Title: Drosophila melanogaster Transcription factor kayak, isoforms A/B/F (kay)

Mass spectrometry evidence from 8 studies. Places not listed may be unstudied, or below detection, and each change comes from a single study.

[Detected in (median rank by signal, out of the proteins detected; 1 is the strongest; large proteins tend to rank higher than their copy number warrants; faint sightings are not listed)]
- S2 cells (Drosophila melanogaster with Cricket paralysis virus) [rank 920 of 1400 (1 study)]
- S2 cells [rank 920 of 1400 (1 study)]
- S2R+ cells [rank 1700 of 4200 (1 study)]
- testis [rank 3800 of 5700 (1 study)]
- prepupa [rank 4700 of 6900 (1 study)]

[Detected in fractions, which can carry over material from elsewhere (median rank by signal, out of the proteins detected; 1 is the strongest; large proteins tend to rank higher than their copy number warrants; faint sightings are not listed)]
- L2-4 cells, final pellet [rank 630 of 3300 (1 study)]

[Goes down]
- heterozygous atg2 mutation vs mtDNA mutator alone — whole third instar Drosophila melanogaster larvae — 1.7× (n=4)

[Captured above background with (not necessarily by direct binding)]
- poly(A:U) vs poly(U) — nucleic acid affinity pull-downs from lysates of Drosophila melanogaster S2 cells — 3.7× (n=3)
- double-stranded ISD vs single-stranded ISD DNA — nucleic acid affinity pull-downs from lysates of Drosophila melanogaster S2 cells — 11× (n=3)
- hangover-GFP anti-GFP IP vs untagged control anti-GFP IP — nuclear extracts of Drosophila S2 cells — 2.6× (n=3)